## Hordeum vulgare M0W5Z0 (Uncharacterized protein)

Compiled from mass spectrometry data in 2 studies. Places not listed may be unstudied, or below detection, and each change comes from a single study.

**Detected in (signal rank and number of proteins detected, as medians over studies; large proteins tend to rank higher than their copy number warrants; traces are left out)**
  root tip [rank 200 of 3900 (1 study)]
  root [rank 300 of 1900 (1 study)]
  shoot [rank 340 of 1800 (1 study)]

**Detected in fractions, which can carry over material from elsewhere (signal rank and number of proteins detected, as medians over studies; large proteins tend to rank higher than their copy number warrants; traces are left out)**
  root tip, chromosome-depleted fraction [rank 270 of 4200 (1 study)]
  root tip, chromosomes [rank 500 of 3400 (1 study)]